## Rattus norvegicus Latent-transforming growth factor beta-binding protein 3 (Ltbp3)

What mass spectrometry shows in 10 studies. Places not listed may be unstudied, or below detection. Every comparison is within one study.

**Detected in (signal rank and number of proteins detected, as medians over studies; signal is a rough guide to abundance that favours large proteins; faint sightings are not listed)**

* bone marrow mesenchymal stromal cells  no. 1700 of 7300 (1 study)
* R28 cells  no. 1800 of 4200 (1 study)
* astrocytes  no. 2500 of 3700 (1 study)
* cultured neuronal cells  no. 3700 of 6300 (1 study)
* neurointermediate lobe of pituitary  no. 4200 of 7400 (2 studies, 4100 to 4300)
* INS-1E cells  no. 5200 of 10000 (1 study)
* glomerulus  no. 4300 of 6200 (1 study)

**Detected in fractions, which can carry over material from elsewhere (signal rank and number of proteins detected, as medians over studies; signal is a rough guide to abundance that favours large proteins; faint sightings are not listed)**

* cultured neuronal cells, culture medium  no. 550 of 2900 (1 study)

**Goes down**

* rat INS-1E insulinoma cells; thapsigargin 200 nM (24 h) vs untreated: 1.4× (n=2)

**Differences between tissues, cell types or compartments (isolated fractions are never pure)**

* femoral bone tissue of rats; defect callus with scaffold vs contralateral bone, non-diabetic rats, 21 days: 1.7× lower (n=4)
* Rattus norvegicus INS-1E cells; cytoplasm vs total lysate: 7.1× lower (n=3)